== Gallus gallus DDAH1 Dimethylargininase ==

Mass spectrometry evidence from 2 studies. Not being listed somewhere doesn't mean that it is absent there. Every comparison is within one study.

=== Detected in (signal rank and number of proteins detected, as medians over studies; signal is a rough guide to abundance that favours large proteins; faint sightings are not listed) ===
- midbrain: #2200 of 5800 (1 study)
- chondrogenic micromass culture: #2900 of 5900 (1 study)

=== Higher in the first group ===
- day 15 vs day 1 of chondrogenic culture, in chondrogenic micromass cultures from chicken embryonic limb bud chondroprogenitor cells: 7.8× (n=3)
- day 6 vs day 1 of chondrogenic culture, in chondrogenic micromass cultures from chicken embryonic limb bud chondroprogenitor cells: 2.1× (n=3)